**Canis lupus SLC25A6 – Solute carrier family 25 member 6 [F1Q1J6]**

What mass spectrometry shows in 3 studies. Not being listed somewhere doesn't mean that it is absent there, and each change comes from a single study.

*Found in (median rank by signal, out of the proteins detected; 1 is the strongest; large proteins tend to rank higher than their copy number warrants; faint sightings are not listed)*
endothelial colony-forming cells: no. 120 of 7200 (1 study)

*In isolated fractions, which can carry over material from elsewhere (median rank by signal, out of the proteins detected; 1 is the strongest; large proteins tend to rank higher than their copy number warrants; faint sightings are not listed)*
jejunum, mucus: no. 76 of 3500 (1 study)
distal colon, mucus: no. 110 of 3600 (1 study)
proximal colon, mucus: no. 110 of 3200 (1 study)
cecum, mucus: no. 110 of 2700 (1 study)
ileum, mucus: no. 120 of 3100 (1 study)
duodenum, mucus: no. 130 of 3300 (1 study)

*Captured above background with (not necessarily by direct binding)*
anti-GFP pull-downs from MDCK-C7 cells expressing tagged human claudins or GFP | claudin 10b pull-down vs GFP alone | 3.8x (n=4)
anti-GFP pull-downs from MDCK-C7 cells expressing tagged human claudins or GFP | claudin 12 pull-down vs GFP alone | 4.3x (n=4)
anti-GFP pull-downs from MDCK-C7 cells expressing tagged human claudins or GFP | claudin 15 pull-down vs GFP alone | 2.7x (n=4)
anti-GFP pull-downs from MDCK-C7 cells expressing tagged human claudins or GFP | claudin 16 pull-down vs GFP alone | 2x (n=3); this study has 2 more such comparisons